Arabidopsis thaliana GPI-anchored protein LLG1 (LLG1)

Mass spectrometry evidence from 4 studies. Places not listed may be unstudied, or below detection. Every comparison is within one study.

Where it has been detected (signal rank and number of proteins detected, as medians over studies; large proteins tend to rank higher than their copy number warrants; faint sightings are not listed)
seed — rank 2500 of 7800 (1 study)
whole plant — rank 3100 of 5500 (2 studies, 2700 to 3600)

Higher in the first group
Arabidopsis thaliana plants | nitrogen starvation vs control with nitrogen, in atg5 knockout | 1.5× (n=4)
Arabidopsis thaliana plants | nitrogen starvation vs control with nitrogen, in atg7 knockout | 18× (n=4)
Arabidopsis thaliana plants | nitrogen starvation vs control with nitrogen, in atg8 nine-gene mutant | quantified only in atg8 N starvation (n=4)

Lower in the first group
8-day-old dark-grown seedlings of Arabidopsis thaliana | lon1-1 mutant vs wild type Col-0 | 1.6× (n=3)